== rnj1 Ribonuclease J 1, Staphylococcus aureus [Q2FZG9] ==

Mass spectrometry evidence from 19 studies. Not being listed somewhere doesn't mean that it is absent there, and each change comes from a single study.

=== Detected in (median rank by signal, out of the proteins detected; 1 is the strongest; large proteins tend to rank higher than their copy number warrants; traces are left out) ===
• cultured cells  #250 of 1400 (19 studies, middle half 190 to 310)

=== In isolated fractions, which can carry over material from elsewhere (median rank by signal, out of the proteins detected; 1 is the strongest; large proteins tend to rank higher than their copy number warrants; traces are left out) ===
• cultured cells, culture medium  #200 of 800 (1 study)

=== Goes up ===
• 6 µM L15 (5 h) vs DMSO, in Staphylococcus aureus USA300 Lac (JE2) cells: 1.6× (n=4)
• growth on bovine serum vs growth on BHI, in Staphylococcus aureus JE2 (MRSA) cultures grown on agar: 2.3× (n=5)
• growth in milk vs growth on BHI, in Staphylococcus aureus JE2 (MRSA) cultures grown on agar: 1.8× (n=5)

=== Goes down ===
• 16 h vs 3 h of growth, in secreted proteins from Staphylococcus aureus USA300 LAC cultures grown in TSB: 3.5× (n=4)

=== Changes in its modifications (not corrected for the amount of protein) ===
• S358 phosphorylation (Q2FZG9): stp deletion vs wild type, in Staphylococcus aureus cultures exposed to acidic DMEM: 2.5× lower (n=4)